**Bile acids in right lung tissue of placebo-treated rhesus macaques**

These samples are right lung tissue from healthy rhesus monkeys given inhaled placebo, the control group in a study testing inhaled statins as a possible asthma therapy. Statins inhibit HMG-CoA reductase, the rate-limiting enzyme of cholesterol synthesis. Bile acids come from the liver, where they are conjugated to glycine or taurine, and they reach the lung via the bloodstream.

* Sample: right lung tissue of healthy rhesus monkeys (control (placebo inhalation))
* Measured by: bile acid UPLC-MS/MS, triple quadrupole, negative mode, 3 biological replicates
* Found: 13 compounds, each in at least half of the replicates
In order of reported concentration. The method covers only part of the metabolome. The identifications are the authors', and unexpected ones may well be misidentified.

Glycochenodeoxycholic acid; Glycocholic acid; Glycodeoxycholic acid; Taurochenodeoxycholic acid; Taurocholic acid; Taurodeoxycholic acid; Glycolithocholic acid; Glycoursodeoxycholic acid; Cholic acid; Lithocholic acid; Ursodeoxycholic acid.
Taurolithocholic acid; Tauroursodeoxycholic acid.

Glycochenodeoxycholic acid is by far the most abundant bile acid, followed by glycocholic and glycohyodeoxycholic acids, and glycine conjugates clearly outweigh taurine conjugates. Lung is a highly vascular tissue, and its bile acid content likely reflects circulating bile acids in large part.